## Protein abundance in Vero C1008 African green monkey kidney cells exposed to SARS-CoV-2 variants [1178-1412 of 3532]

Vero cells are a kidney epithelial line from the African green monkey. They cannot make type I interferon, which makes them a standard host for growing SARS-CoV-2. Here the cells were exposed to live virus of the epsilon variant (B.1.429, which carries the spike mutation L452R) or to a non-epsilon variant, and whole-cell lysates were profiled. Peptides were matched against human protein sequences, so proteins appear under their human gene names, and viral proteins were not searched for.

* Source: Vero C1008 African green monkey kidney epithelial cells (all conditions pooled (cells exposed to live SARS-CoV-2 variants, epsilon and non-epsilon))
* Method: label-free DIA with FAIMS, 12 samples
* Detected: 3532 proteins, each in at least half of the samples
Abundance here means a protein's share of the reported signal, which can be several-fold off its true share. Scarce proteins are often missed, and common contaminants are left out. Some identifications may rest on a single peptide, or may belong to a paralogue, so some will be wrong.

HMGA1 (High mobility group protein HMG-I/HMG-Y): 100 ppm; SNX2 (Sorting nexin-2): 100 ppm; NCSTN (Nicastrin): 100 ppm; LAMP1 (Lysosome-associated membrane glycoprotein 1): 100 ppm; PPP5C (Serine/threonine-protein phosphatase 5): 100 ppm; NHP2 (H/ACA ribonucleoprotein complex subunit 2): 100 ppm, seen in 10 of 12; PREB (Guanine nucleotide-exchange factor SEC12): 100 ppm; SRRT (Serrate RNA effector molecule homolog): 100 ppm; ATP6V0D1 (V-type proton ATPase subunit d 1): 100 ppm; TRIM25 (E3 ubiquitin/ISG15 ligase TRIM25): 100 ppm.
RAB2A (Ras-related protein Rab-2A): 100 ppm; XPO7 (Exportin-7): 100 ppm; LSM3 (U6 snRNA-associated Sm-like protein LSm3): 100 ppm; TTC38 (Tetratricopeptide repeat protein 38): 100 ppm; PAWR (PRKC apoptosis WT1 regulator protein): 100 ppm; HMGB3 (High mobility group protein B3): 100 ppm; VPS36 (Vacuolar protein-sorting-associated protein 36): 100 ppm, seen in 11 of 12; SCYL1 (N-terminal kinase-like protein): 100 ppm; IRF2BPL (Probable E3 ubiquitin-protein ligase IRF2BPL): 100 ppm; FAM20B (Glycosaminoglycan xylosylkinase): 100 ppm, seen in 11 of 12.
TIMM9 (Mitochondrial import inner membrane translocase subunit Tim9): 100 ppm; HEATR3 (HEAT repeat-containing protein 3): 99 ppm; PSMD12 (26S proteasome non-ATPase regulatory subunit 12): 99 ppm; AK1 (Adenylate kinase isoenzyme 1): 99 ppm; TST (Thiosulfate sulfurtransferase): 99 ppm; NOMO3/NOMO1/NOMO2 (BOS complex subunit NOMO3): 99 ppm; DNAJC8 (DnaJ homolog subfamily C member 8): 99 ppm; PRKACB (cAMP-dependent protein kinase catalytic subunit beta): 99 ppm; RO60 (RNA-binding protein RO60): 98 ppm; LSM2 (U6 snRNA-associated Sm-like protein LSm2): 98 ppm.
FAHD1 (Oxaloacetate tautomerase FAHD1, mitochondrial): 98 ppm; ADSS1 (Adenylosuccinate synthetase isozyme 1): 98 ppm; CBX3 (Chromobox protein homolog 3): 97 ppm; ADSS2 (Adenylosuccinate synthetase isozyme 2): 97 ppm; GLA (Alpha-galactosidase A): 97 ppm; FKBP2 (Peptidyl-prolyl cis-trans isomerase FKBP2): 97 ppm; DDX27 (Probable ATP-dependent RNA helicase DDX27): 97 ppm; MTCH2 (Mitochondrial carrier homolog 2): 97 ppm; ATAD1 (Outer mitochondrial transmembrane helix translocase): 97 ppm; GRWD1 (Glutamate-rich WD repeat-containing protein 1): 96 ppm.
CYFIP1/CYFIP2 (Cytoplasmic FMR1-interacting protein 1): 96 ppm; PCBP3/PCBP1/PCBP2 (Poly(rC)-binding protein 3): 96 ppm; SPAG9 (C-Jun-amino-terminal kinase-interacting protein 4): 96 ppm; RPL36 (Large ribosomal subunit protein eL36): 96 ppm; MALT1 (Mucosa-associated lymphoid tissue lymphoma translocation protein 1): 96 ppm; RB1 (Retinoblastoma-associated protein): 96 ppm; NRAS (GTPase NRas): 96 ppm; BIRC6 (Dual E2 ubiquitin-conjugating enzyme/E3 ubiquitin-protein ligase BIRC6): 96 ppm; C4A (Complement C4-A): 96 ppm; TRIP12 (E3 ubiquitin-protein ligase TRIP12): 96 ppm.
MRPL9 (Large ribosomal subunit protein bL9m): 96 ppm; ERAP1 (Endoplasmic reticulum aminopeptidase 1): 96 ppm; CHAMP1 (Chromosome alignment-maintaining phosphoprotein 1): 96 ppm; PDAP1 (28 kDa heat- and acid-stable phosphoprotein): 95 ppm; MTHFD1L (Monofunctional C1-tetrahydrofolate synthase, mitochondrial): 95 ppm; CHCHD3 (MICOS complex subunit MIC19): 95 ppm; PTK2 (Focal adhesion kinase 1): 95 ppm; SARNP (SAP domain-containing ribonucleoprotein): 95 ppm; IMP3 (U3 small nucleolar ribonucleoprotein protein IMP3): 95 ppm; AARS1 (Alanine--tRNA ligase, cytoplasmic): 95 ppm.
PRKACA (cAMP-dependent protein kinase catalytic subunit alpha): 95 ppm; SUCLG1 (Succinate--CoA ligase [ADP/GDP-forming] subunit alpha, mitochondrial): 95 ppm; MACROH2A2 (Core histone macro-H2A.2): 95 ppm; UTRN (Utrophin): 94 ppm; PYCR3 (Pyrroline-5-carboxylate reductase 3): 94 ppm; APMAP (Adipocyte plasma membrane-associated protein): 94 ppm; UCHL3 (Ubiquitin carboxyl-terminal hydrolase isozyme L3): 94 ppm; MRE11 (Double-strand break repair protein MRE11): 94 ppm; PGM1 (Phosphoglucomutase-1): 94 ppm; ABRACL (Costars family protein ABRACL): 93 ppm.
ABCB1 (ATP-dependent translocase ABCB1): 93 ppm; PSMA3 (Proteasome subunit alpha type-3): 93 ppm; PDCD10 (Programmed cell death protein 10): 93 ppm; AAAS (Aladin): 93 ppm; IKBIP (Inhibitor of nuclear factor kappa-B kinase-interacting protein): 92 ppm; MTREX (Exosome RNA helicase MTR4): 92 ppm; SCIN (Scinderin): 92 ppm; DIAPH1 (Protein diaphanous homolog 1): 92 ppm; IDH1 (Isocitrate dehydrogenase [NADP] cytoplasmic): 92 ppm; MACF1 (Microtubule-actin cross-linking factor 1, isoforms 1/2/3/4/5): 92 ppm.
WDR5 (WD repeat-containing protein 5): 92 ppm; IK (Protein Red): 92 ppm; PUS7 (Pseudouridylate synthase 7 homolog): 92 ppm; SEC63 (Translocation protein SEC63 homolog): 91 ppm; SEC24D (Protein transport protein Sec24D): 91 ppm; CARMIL1 (F-actin-uncapping protein LRRC16A): 90 ppm; AMACR (Alpha-methylacyl-CoA racemase): 90 ppm; GLDC (Glycine dehydrogenase (decarboxylating), mitochondrial): 90 ppm; RIN1 (Ras and Rab interactor 1): 90 ppm; ATXN2L (Ataxin-2-like protein): 90 ppm.
APRT (Adenine phosphoribosyltransferase): 90 ppm; EXOSC4 (Exosome complex component RRP41): 90 ppm; MRPL44 (Large ribosomal subunit protein mL44): 89 ppm; GFM1 (Elongation factor G, mitochondrial): 89 ppm; PPP2R5C/PPP2R5D (Serine/threonine-protein phosphatase 2A 56 kDa regulatory subunit gamma isoform): 89 ppm; HECTD1 (E3 ubiquitin-protein ligase HECTD1): 89 ppm; GAA (Lysosomal alpha-glucosidase): 89 ppm; SCAMP3 (Secretory carrier-associated membrane protein 3): 89 ppm; NCAPD2 (Condensin complex subunit 1): 89 ppm; GAPVD1 (GTPase-activating protein and VPS9 domain-containing protein 1): 89 ppm.
DHRS11 (Dehydrogenase/reductase SDR family member 11): 89 ppm; TCERG1 (Transcription elongation regulator 1): 89 ppm; UNC119B (Protein unc-119 homolog B): 89 ppm; TFG (Protein TFG): 89 ppm; NAXE (NAD(P)H-hydrate epimerase): 88 ppm; SRRM2 (Serine/arginine repetitive matrix protein 2): 88 ppm; NMT1 (Glycylpeptide N-tetradecanoyltransferase 1): 88 ppm; INF2 (Inverted formin-2): 88 ppm; LIMS1 (LIM and senescent cell antigen-like-containing domain protein 1): 88 ppm; RASA1 (Ras GTPase-activating protein 1): 88 ppm.
SMC4 (Structural maintenance of chromosomes protein 4): 88 ppm; STX12 (Syntaxin-12): 88 ppm; ASL (Argininosuccinate lyase): 88 ppm; PPIH (Peptidyl-prolyl cis-trans isomerase H): 88 ppm; MMUT (Methylmalonyl-CoA mutase, mitochondrial): 88 ppm; CDK5 (Cyclin-dependent kinase 5): 88 ppm; PWP2 (Periodic tryptophan protein 2 homolog): 88 ppm; CPSF2 (Cleavage and polyadenylation specificity factor subunit 2): 88 ppm; NUTF2 (Nuclear transport factor 2): 88 ppm; LUC7L2 (Putative RNA-binding protein Luc7-like 2): 88 ppm.
PPP6C (Serine/threonine-protein phosphatase 6 catalytic subunit): 88 ppm; RHOC/RHOA (Rho-related GTP-binding protein RhoC): 87 ppm; EPB41L1 (Band 4.1-like protein 1): 87 ppm; RPL35A (Large ribosomal subunit protein eL33): 87 ppm; BRIX1 (Ribosome biogenesis protein BRX1 homolog): 87 ppm; AFDN (Afadin): 87 ppm; RASSF8 (Ras association domain-containing protein 8): 87 ppm; ESYT2 (Extended synaptotagmin-2): 87 ppm; BOP1 (Ribosome biogenesis protein BOP1): 87 ppm; ECI1 (Enoyl-CoA delta isomerase 1, mitochondrial): 87 ppm, seen in 11 of 12.
TBC1D13 (TBC1 domain family member 13): 86 ppm; MFSD10 (Major facilitator superfamily domain-containing protein 10): 86 ppm; LSM8 (U6 snRNA-associated Sm-like protein LSm8): 85 ppm; ALDH16A1 (Aldehyde dehydrogenase family 16 member A1): 85 ppm; REPS1 (RalBP1-associated Eps domain-containing protein 1): 85 ppm; ATP2B1 (Plasma membrane calcium-transporting ATPase 1): 85 ppm; GGACT (Gamma-glutamylaminecyclotransferase): 85 ppm; RFC4 (Replication factor C subunit 4): 85 ppm; ALDH7A1 (Alpha-aminoadipic semialdehyde dehydrogenase): 85 ppm; LARP7 (La-related protein 7): 85 ppm.
CPSF6 (Cleavage and polyadenylation specificity factor subunit 6): 85 ppm; NUP93 (Nuclear pore complex protein Nup93): 84 ppm; HSP90AB4P (Putative heat shock protein HSP 90-beta 4): 84 ppm; RAB8A (Ras-related protein Rab-8A): 84 ppm, seen in 11 of 12; RELA (Transcription factor p65): 84 ppm; MMP1 (Interstitial collagenase): 84 ppm, seen in 11 of 12; CAMK2D (Calcium/calmodulin-dependent protein kinase type II subunit delta): 84 ppm; PSMD7 (26S proteasome non-ATPase regulatory subunit 7): 84 ppm; METTL9 (Protein-L-histidine N-pros-methyltransferase): 84 ppm; GOLGB1 (Golgin subfamily B member 1): 83 ppm.
HTRA2 (Serine protease HTRA2, mitochondrial): 83 ppm; GTF2F2 (General transcription factor IIF subunit 2): 83 ppm; MROH1 (Maestro heat-like repeat-containing protein family member 1): 83 ppm; FKBP1A (Peptidyl-prolyl cis-trans isomerase FKBP1A): 83 ppm; PFDN6 (Prefoldin subunit 6): 83 ppm; LAMTOR1 (Ragulator complex protein LAMTOR1): 83 ppm; TNKS1BP1 (182 kDa tankyrase-1-binding protein): 83 ppm; RAB8B (Ras-related protein Rab-8B): 83 ppm; PLEKHA1 (Pleckstrin homology domain-containing family A member 1): 83 ppm; CHCHD2 (Coiled-coil-helix-coiled-coil-helix domain-containing protein 2): 83 ppm.
SAFB2/SAFB (Scaffold attachment factor B2): 83 ppm; DYNC1LI2 (Cytoplasmic dynein 1 light intermediate chain 2): 83 ppm; CCDC124 (Coiled-coil domain-containing protein 124): 82 ppm; NUCB1 (Nucleobindin-1): 82 ppm; MRPL49 (Large ribosomal subunit protein mL49): 82 ppm; NADK2 (NAD kinase 2, mitochondrial): 82 ppm; COL18A1 (Collagen alpha-1(XVIII) chain): 82 ppm; CD9 (CD9 antigen): 82 ppm; PSMG1 (Proteasome assembly chaperone 1): 82 ppm; SAFB (Scaffold attachment factor B1): 82 ppm.
RAB11FIP5 (Rab11 family-interacting protein 5): 82 ppm; ZC3H15 (Zinc finger CCCH domain-containing protein 15): 82 ppm; NDUFA8 (NADH dehydrogenase [ubiquinone] 1 alpha subcomplex subunit 8): 82 ppm; MRPL39 (Large ribosomal subunit protein mL39): 81 ppm; PTRH2 (Peptidyl-tRNA hydrolase 2, mitochondrial): 81 ppm; KYAT3 (Kynurenine--oxoglutarate transaminase 3): 81 ppm; ARHGAP18 (Rho GTPase-activating protein 18): 81 ppm; RPA2 (Replication protein A 32 kDa subunit): 81 ppm; DCTPP1 (dCTP pyrophosphatase 1): 81 ppm; CPNE1 (Copine-1): 81 ppm.
RANGAP1 (Ran GTPase-activating protein 1): 81 ppm; EIF3C (Eukaryotic translation initiation factor 3 subunit C): 81 ppm; PRKRA (Interferon-inducible double-stranded RNA-dependent protein kinase activator A): 81 ppm; GPD2 (Glycerol-3-phosphate dehydrogenase, mitochondrial): 81 ppm; GCLM (Glutamate--cysteine ligase regulatory subunit): 81 ppm; DOCK7 (Dedicator of cytokinesis protein 7): 81 ppm; MRPS14 (Small ribosomal subunit protein uS14m): 81 ppm; ARFGEF2/ARFGEF1 (Brefeldin A-inhibited guanine nucleotide-exchange protein 2): 80 ppm; RHEB (GTP-binding protein Rheb): 80 ppm; SNX27 (Sorting nexin-27): 80 ppm.
ELP3 (Elongator complex protein 3): 80 ppm; CHORDC1 (Cysteine and histidine-rich domain-containing protein 1): 80 ppm; POLDIP2 (Polymerase delta-interacting protein 2): 80 ppm; NUP43 (Nucleoporin Nup43): 80 ppm; SPTLC2 (Serine palmitoyltransferase 2): 80 ppm; SGTA (Small glutamine-rich tetratricopeptide repeat-containing protein alpha): 80 ppm; SNRPD1 (Small nuclear ribonucleoprotein Sm D1): 79 ppm; VAPA (Vesicle-associated membrane protein-associated protein A): 79 ppm; DNAJC10 (DnaJ homolog subfamily C member 10): 79 ppm; MSH6 (DNA mismatch repair protein Msh6): 79 ppm.
UNC45A (Protein unc-45 homolog A): 79 ppm; MAP1S (Microtubule-associated protein 1S): 79 ppm; UFD1 (Ubiquitin recognition factor in ER-associated degradation protein 1): 79 ppm; USO1 (General vesicular transport factor p115): 79 ppm; CSTF2 (Cleavage stimulation factor subunit 2): 79 ppm; RPL35 (Large ribosomal subunit protein uL29): 79 ppm; C8orf82 (UPF0598 protein C8orf82): 78 ppm; PSMD4 (26S proteasome non-ATPase regulatory subunit 4): 78 ppm; UTP14C/UTP14A (U3 small nucleolar RNA-associated protein 14 homolog C): 78 ppm, seen in 11 of 12; HYOU1 (Hypoxia up-regulated protein 1): 78 ppm.
DGKA (Diacylglycerol kinase alpha): 78 ppm; EHD4 (EH domain-containing protein 4): 78 ppm; SLC25A24 (Mitochondrial adenyl nucleotide antiporter SLC25A24): 78 ppm; CHMP3 (Charged multivesicular body protein 3): 78 ppm; LANCL1 (Glutathione S-transferase LANCL1): 78 ppm; SRSF2 (Serine/arginine-rich splicing factor 2): 78 ppm; NXN (Nucleoredoxin): 78 ppm; RPL10 (Large ribosomal subunit protein uL16): 78 ppm; EMG1 (Ribosomal RNA small subunit methyltransferase NEP1): 77 ppm; OGA (Protein O-GlcNAcase): 77 ppm.
TPM4 (Tropomyosin alpha-4 chain): 77 ppm; GNPNAT1 (Glucosamine 6-phosphate N-acetyltransferase): 77 ppm; PPP2R5D (Serine/threonine-protein phosphatase 2A 56 kDa regulatory subunit delta isoform): 77 ppm; EDC4 (Enhancer of mRNA-decapping protein 4): 77 ppm; EML2 (Echinoderm microtubule-associated protein-like 2): 77 ppm; BAG2 (BAG family molecular chaperone regulator 2): 77 ppm; GGCX (Vitamin K-dependent gamma-carboxylase): 76 ppm; RRBP1 (Ribosome-binding protein 1): 76 ppm; PSMB7 (Proteasome subunit beta type-7): 76 ppm; TKFC (Triokinase/FMN cyclase): 76 ppm.
CXADR (Coxsackievirus and adenovirus receptor): 76 ppm; NUCKS1 (Nuclear ubiquitous casein and cyclin-dependent kinase substrate 1): 76 ppm; EPDR1 (Mammalian ependymin-related protein 1): 76 ppm; STRN (Striatin): 76 ppm; CENPV (Centromere protein V): 76 ppm.